## ppk (Polyphosphate kinase (EC 2.7.4.1) (ATP-polyphosphate phosphotransferase) (Polyphosphoric acid kinase)) in Bacteroides thetaiotaomicron

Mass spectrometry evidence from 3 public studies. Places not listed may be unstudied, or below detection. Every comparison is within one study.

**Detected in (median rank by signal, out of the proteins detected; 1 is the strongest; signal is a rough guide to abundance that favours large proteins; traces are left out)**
cultured cells; #1100 of 2100 (2 studies, 1100 to 1200)
cultured cells (Bacteroides thetaiotaomicron with Agathobacter rectalis); #1100 of 2000 (1 study)

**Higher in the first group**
egg-white protein vs glucose as sole carbon source — Bacteroides thetaiotaomicron VPI-5482 cultures in minimal medium — 4.8-fold (n=3)
mucin vs glucose as sole carbon source — Bacteroides thetaiotaomicron VPI-5482 cultures in minimal medium — 4.1-fold (n=3)
soy protein vs glucose as sole carbon source — Bacteroides thetaiotaomicron VPI-5482 cultures in minimal medium — 2.8-fold (n=3)